Proteome of mouse colon pooled across sham, DNBS-induced colitis and apple polyphenol-treated colitis (rows 1–311 of 3427)

Whole colon was taken from adult mice that were sham-treated, given DNBS to induce colitis, or given DNBS and then an oral polyphenol-rich extract from thinned apples, and the three groups are pooled here. DNBS (dinitrobenzene sulfonic acid) is a hapten that, delivered into the colon, causes an immune-driven inflammation with ulceration, used as a model of inflammatory bowel disease. Thinned apples are unripe fruit removed from trees early in the season and are rich in polyphenols with antioxidant and anti-inflammatory activity.

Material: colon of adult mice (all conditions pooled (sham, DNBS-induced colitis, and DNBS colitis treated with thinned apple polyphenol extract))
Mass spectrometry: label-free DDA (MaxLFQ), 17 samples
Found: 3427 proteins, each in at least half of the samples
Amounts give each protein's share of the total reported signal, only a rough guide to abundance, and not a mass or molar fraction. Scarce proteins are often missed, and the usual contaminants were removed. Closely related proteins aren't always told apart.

Acta2 [P62737]	10%
Myh11 [E9QPE7]	3.9%
Flna [Q8BTM8]	2.5%
Alb [P07724]	2.3%
Actg1 [P63260]	2.3%
Tagln [P37804]	1.8%
Des [P31001]	1.7%
H4c1 [P62806]	1.7%
H2bc4/H2bc18/H2bc9/… [Q6ZWY9]	1.6%
Tpm1 [F8WID5]	1.4%
Agr2 [O88312]	1.1%
Cnn1 [Q08091]	1.1%
Krt8 [P11679]	1.1%
Hist2h2aa1/H2ac20 [Q6GSS7]	1%
Krt19 [P19001]	0.96%
Eef1a1 [P10126]	0.79%
Gapdh [P16858]	0.77%
Hbb-b1 [P02088]	0.75%
Clca1 [Q9D7Z6]	0.68%
Tubb4b [P68372]	0.65%
Atp5f1b [P56480]	0.61%
Hspa8 [P63017]	0.56%
H3-5/H3-3a [P02301]	0.56%
Ppia [P17742]	0.54%
Muc2 [Q80Z19]	0.53%
Myh9 [Q8VDD5]	0.52%
Fcgbp [E9Q9C6]	0.52%
Tpm2 [A2AIM4]	0.49%
Csrp1 [P97315]	0.47%
Pdia3 [P27773]	0.47%
Lgals4 [Q8K419]	0.46%
Actn1 [A1BN54]	0.46%
Slc25a5 [P51881]	0.45%
Eef2 [P58252]	0.44%
Atp5f1a [Q03265]	0.43%
Eno1 [P17182]	0.43%
Tuba1c [P68373]	0.42%
Hspa5 [P20029]	0.41%
Hba [P01942]	0.39%
Hsp90b1 [P08113]	0.39%
Pkm [P52480]	0.39%
Vcl [Q64727]	0.37%
Tln1 [P26039]	0.36%
Hsp90ab1 [P11499]	0.36%
Tf [Q921I1]	0.36%
Col6a3 [E9PWQ3]	0.35%
H1-4 [P43274]	0.33%
Actc1 [P68033]	0.33%
Ckb [Q04447]	0.33%
Anxa2 [P07356]	0.32%
Flnc [Q8VHX6]	0.31%
Ldha [P06151]	0.31%
Atp1a1 [Q8VDN2]	0.3%
P4hb [P09103]	0.3%
Myl9 [Q9CQ19]	0.29%
Dstn [Q9R0P5]	0.28%
Cltc [Q68FD5]	0.28%
Aldoa [P05064]	0.28%
Ckmt1 [P30275]	0.28%
Ywhaz [P63101]	0.27%
Lmna [P48678]	0.26%
Tkt [P40142]	0.26%
Vim [P20152]	0.26%
Myl6 [Q60605]	0.25%
Fhl1 [A2AEX8]	0.25%
Plec [Q9QXS1]	0.23%
Fn1 [A0A087WR50]	0.23%
Mdh2 [P08249]	0.23%
Pgk1 [P09411]	0.22%
Hspb1 [P14602]	0.21%
Calr [P14211]	0.21%
Tpi1 [P17751]	0.2%
Cfl1 [P18760]	0.2%
Gfpt1 [P47856]	0.19%
Adh1 [P00329]	0.19%
Cald1 [E9QA15]	0.19%
Pfn1 [P62962]	0.18%
Prdx1 [P35700]	0.18%
Vcp [Q01853]	0.18%
Hspg2 [E9PZ16]	0.17%
Hist1h2ap/Hist1h2ao/Hist1h2an/… [C0HKE9]	0.17%
Gdi2 [Q61598]	0.17%
Sptan1 [P16546]	0.16%
Rps27a/Uba52/Ubb/… [P62983]	0.16%
Ahnak [E9Q616]	0.16%
Aco2 [Q99KI0]	0.16%
Krt18 [P05784]	0.16%
Dync1h1 [Q9JHU4]	0.16%
Zg16 [Q8K0C5]	0.16%
Aldh2 [P47738]	0.16%
Sptbn1 [Q62261]	0.15%
Flnb [Q80X90]	0.15%
Mylk [Q6PDN3]	0.15%
Hspd1 [P63038]	0.14%
Ccdc158 [Q8CDI6]	0.14%
Gstm1 [P10649]	0.14%
Igha [A0A075B6A3]	0.14%
Ca2 [P00920]	0.14%
Gpi [P06745]	0.14%
Actn4 [P57780]	0.14%
Mptx1 [Q8R1M8]	0.14%
Anxa6 [P14824]	0.13%
Retnlb [Q99P86]	0.13%
Tgm2 [P21981]	0.13%
Synm [Q70IV5]	0.13%
Cs [Q9CZU6]	0.13%
Slc25a3 [Q8VEM8]	0.13%
Iqgap1 [Q9JKF1]	0.13%
Hgfac [Q9R098]	0.13%, seen in 11 of 17
Ca1 [P13634]	0.13%
Gm20390 [E9PZF0]	0.13%
Cap1 [P40124]	0.12%
Col6a1 [Q04857]	0.12%
Lpp [Q8BFW7]	0.12%
Hnrnpa3 [Q8BG05]	0.12%
Pgm5 [Q8BZF8]	0.12%
Anxa1 [P10107]	0.12%
Tnc [Q80YX1]	0.12%
Fasn [P19096]	0.12%
Hnrnpa2b1 [O88569]	0.12%
Wdr1 [O88342]	0.12%
Eif4a1 [P60843]	0.11%
Uba1 [Q02053]	0.11%
Rack1 [P68040]	0.11%
Nans [Q99J77]	0.11%
Lgals1 [P16045]	0.11%
Gstp1 [P19157]	0.11%
Msn [P26041]	0.11%
Prdx6 [O08709]	0.11%
Serpina3k [P07759]	0.11%
Pdia6 [Q922R8]	0.11%
Rpsa [P14206]	0.11%
Selenbp1/Selenbp2 [P17563]	0.11%
Aldh1b1 [Q9CZS1]	0.11%
Hadha [Q8BMS1]	0.1%
Uqcrc1 [Q9CZ13]	0.1%
Hbb-b2 [P02089]	0.1%
Col6a2 [Q02788]	0.1%
Pdia4 [P08003]	0.1%
Mdh1 [P14152]	0.1%
Rps3 [P62908]	0.1%
Rpl4 [Q9D8E6]	0.1%
Anxa5 [P48036]	0.099%
Copa [Q8CIE6]	0.099%
Uqcrc2 [Q9DB77]	0.099%
Txndc5 [Q91W90]	0.098%
Sqor [Q9R112]	0.096%
Acly [Q91V92]	0.095%
Gsn [P13020]	0.094%
Hpx [Q91X72]	0.094%
Arhgdia [Q99PT1]	0.094%
Prg2 [Q61878]	0.093%
Cmpk1 [Q9DBP5]	0.092%
H3c2 [P84228]	0.092%
Tagln2 [Q9WVA4]	0.091%
Myh14 [Q6URW6]	0.091%
H1-3 [P43277]	0.091%
Hnrnpu [Q8VEK3]	0.091%
Rps4x [P62702]	0.091%
Gmds [Q8K0C9]	0.091%
Scin [Q60604]	0.09%
Rpn1 [Q91YQ5]	0.09%
Ppib [P24369]	0.09%
Vil1 [Q62468]	0.089%
Rpl3 [P27659]	0.089%
Pgam1 [Q9DBJ1]	0.089%
Hsp90aa1 [P07901]	0.089%
Coro1c [Q9WUM4]	0.088%
Txn [P10639]	0.088%
Arf1/Arf3 [P84078]	0.088%
Rps3a [P97351]	0.087%
Atp1b1 [P14094]	0.087%
Anxa4 [P97429]	0.085%
Sdha [Q8K2B3]	0.085%
Rrbp1 [Q99PL5]	0.085%
Mtco2 [P00405]	0.084%
Epcam [Q99JW5]	0.084%
Serpina1b [P22599]	0.083%
Rps8 [P62242]	0.082%
Atp5po [Q9DB20]	0.082%
Eef1g [Q9D8N0]	0.082%
Dpysl2 [O08553]	0.08%
Mvp [E9Q3X0]	0.08%
Pygb [Q8CI94]	0.08%
Vdac1 [Q60932]	0.079%
Hspa9 [P38647]	0.078%
Rpl6 [P47911]	0.078%
Atp2a2 [O55143]	0.077%
Rpl7a [P12970]	0.077%
Serpinb6 [Q60854]	0.077%
Epx [P49290]	0.077%
Pdxdc1 [Q99K01]	0.077%
Hmgb1 [P63158]	0.076%
Ehd2 [Q8BH64]	0.075%
Rps7 [P62082]	0.075%
Gne [Q91WG8]	0.075%
Ywhae [P62259]	0.075%
Sod1 [P08228]	0.075%
Ogdh [Q60597]	0.074%
Glud1 [P26443]	0.073%
Got2 [P05202]	0.072%
Rpl5 [P47962]	0.072%
Ctnna1 [P26231]	0.071%
Tubb5 [P99024]	0.071%
Snd1 [Q78PY7]	0.07%
Pgd [Q9DCD0]	0.07%
Ppa1 [Q9D819]	0.07%
Actb [P60710]	0.069%
Tpm3 [E9Q7Q3]	0.069%
Actr3 [Q99JY9]	0.069%
Serpinb1a [Q9D154]	0.069%
Ptbp1 [P17225]	0.069%
Ncl [P09405]	0.069%
Itgb1 [P09055]	0.068%
C3 [P01027]	0.068%
Cdh17 [Q9R100]	0.068%
Rps2 [P25444]	0.067%
Taldo1 [Q93092]	0.067%
Rpl12 [P35979]	0.067%
Fermt2 [Q8CIB5]	0.067%
Aoc3 [O70423]	0.066%
Rpl15 [Q9CZM2]	0.066%
Hdlbp [Q8VDJ3]	0.066%
Acat1 [Q8QZT1]	0.066%
Lgals6 [O54891]	0.065%, seen in 14 of 17
Cox4i1 [P19783]	0.065%
Copg1 [Q9QZE5]	0.064%
Hnrnpk [B2M1R6]	0.064%
Pzp [Q61838]	0.064%
Ganab [Q8BHN3]	0.064%
Rps18 [P62270]	0.063%
Fgb [Q8K0E8]	0.063%
Hyou1 [Q9JKR6]	0.063%
Vdac2 [Q60930]	0.062%
Ahcy [P50247]	0.062%
Rpl18 [P35980]	0.062%
Rpl7 [P14148]	0.062%
Idh2 [P54071]	0.062%
Copb1 [Q9JIF7]	0.062%
Pabpc1 [P29341]	0.062%
Lgals3 [P16110]	0.061%
H1-5 [P43276]	0.06%
Anxa3 [O35639]	0.06%
Copb2 [O55029]	0.06%
Maoa [Q64133]	0.06%
Ywhaq [P68254]	0.06%
Idh1 [O88844]	0.06%
Ighg1 [A0A075B5P4]	0.06%
Rpl13 [P47963]	0.059%
Rplp0 [P14869]	0.059%
Rpl10a [P53026]	0.059%
Rps5 [P97461]	0.059%
Ppp1cb [P62141]	0.059%
Hmgcs2 [P54869]	0.058%
Rps9 [Q6ZWN5]	0.058%
Pcbp1 [P60335]	0.058%
Smtn [Q921U8]	0.058%
Cct2 [P80314]	0.058%
Eif5a [P63242]	0.057%
Postn [Q62009]	0.057%
Hnrnpl [Q8R081]	0.057%
Hk1 [P17710]	0.057%
Lcp1 [Q61233]	0.056%
Rpn2 [Q9DBG6]	0.056%
Pdlim7 [Q3TJD7]	0.056%
Pebp1 [P70296]	0.056%
Lum [P51885]	0.055%
Rps16 [P14131]	0.055%
H1-2 [P15864]	0.055%
Prdx2 [Q61171]	0.055%
Rab1a [Q5SW88]	0.055%
Lamc1 [F8VQJ3]	0.055%
Tns1 [E9Q0S6]	0.055%
Synpo2 [E9Q1U2]	0.054%
Rps13 [P62301]	0.054%
Ran [P62827]	0.054%
Rpl8 [P62918]	0.054%
Etfa [Q99LC5]	0.054%
Pdlim3 [O70209]	0.053%
Ndufs1 [Q91VD9]	0.053%
Hadhb [Q99JY0]	0.053%
Akr1b1 [P45376]	0.053%
Fbn1 [Q61554]	0.053%
Krt20 [Q9D312]	0.053%
Hspa4 [Q61316]	0.052%
Ddost [O54734]	0.052%
Cct3 [P80318]	0.051%
Gsto1 [O09131]	0.051%
Col12a1 [Q60847]	0.051%
Lmnb1 [P14733]	0.051%
Ddx5 [Q61656]	0.051%
Palld [Q9ET54]	0.05%
Tuba1b [P05213]	0.05%
Hadh [Q61425]	0.05%
Cse1l [Q9ERK4]	0.05%
Aspn [Q99MQ4]	0.05%
Rps6 [P62754]	0.05%
Gale [Q8R059]	0.049%
Hint1 [P70349]	0.049%
Rps11 [P62281]	0.049%
Uggt1 [Q6P5E4]	0.049%
Esd [Q9R0P3]	0.049%
Atic [Q9CWJ9]	0.049%
Cyb5r3 [Q9DCN2]	0.048%
Igkc [P01837]	0.048%
Cavin1 [O54724]	0.048%
Ppp2r1a [Q76MZ3]	0.048%
Gnb2 [P62880]	0.048%
Ywhab [Q9CQV8]	0.048%
Lrrc59 [Q922Q8]	0.047%
Atp5pd [Q9DCX2]	0.047%

The smooth muscle of the colon wall dominates the top of the list, with smooth muscle actin, smooth muscle myosin, transgelin, desmin, calponin and tropomyosins. The epithelium appears through keratins 8 and 19, and goblet-cell mucus components (mucin-2, Fcgbp, Clca1, Agr2) plus galectin-4 mark the mucosa. Albumin, hemoglobin and transferrin come from blood retained in the tissue, and because inflamed colon is part of the pool, the overall makeup partly reflects colitis.